**Short-chain fatty acids in serum of unstressed control mice**

Short-chain fatty acids were measured by gas chromatography–mass spectrometry in blood serum from naive mice that received neither chronic stress nor probiotic. These animals were the baseline group in a study of unpredictable chronic mild stress and daily Lactobacillus feeding. Short-chain fatty acids are made mostly by gut bacteria fermenting dietary fibre, and they reach the blood through the portal circulation.

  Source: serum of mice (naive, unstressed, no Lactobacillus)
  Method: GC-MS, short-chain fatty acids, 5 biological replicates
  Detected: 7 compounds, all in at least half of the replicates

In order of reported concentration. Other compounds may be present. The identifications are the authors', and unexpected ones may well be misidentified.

  Acetic acid
  Propionic acid
  Isobutyric acid
  Butyric acid
  Valeric acid
  Isovaleric acid
  Caproic acid

Acetic acid far exceeds every other short-chain fatty acid measured, followed at a distance by propionic acid. This matches the usual picture for systemic blood, because the liver takes up much of the propionate and butyrate before they reach peripheral circulation. The branched-chain acids isobutyric and isovaleric acid come mainly from bacterial fermentation of amino acids, not fibre.